**Staphylococcus aureus Aspartokinase (SAOUHSC_01319)**

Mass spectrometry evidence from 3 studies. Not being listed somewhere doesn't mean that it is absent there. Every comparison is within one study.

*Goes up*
• A549 cell infection environment vs TSB medium — ciprofloxacin-sensitive Staphylococcus aureus (strain NCTC 8325 background) — 6.5× (n=3)

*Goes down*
• monensin-resistant mutant 1 vs susceptible parent strain — Staphylococcus aureus USA300 JE2 strains grown in Mueller-Hinton broth — 2× (n=2)
• monensin-resistant mutant 2 vs susceptible parent strain — Staphylococcus aureus USA300 JE2 strains grown in Mueller-Hinton broth — 3.6× (n=2)
• monensin-resistant mutant 3 vs susceptible parent strain — Staphylococcus aureus USA300 JE2 strains grown in Mueller-Hinton broth — 2.8× (n=2)
• monensin-resistant mutant 4 vs susceptible parent strain — Staphylococcus aureus USA300 JE2 strains grown in Mueller-Hinton broth — 3.6× (n=2)
• 3.13 µM I16 vs DMSO, stationary phase — Staphylococcus aureus NCTC 8325 cultures in stationary growth phase — quantified only in DMSO stationary (n=3)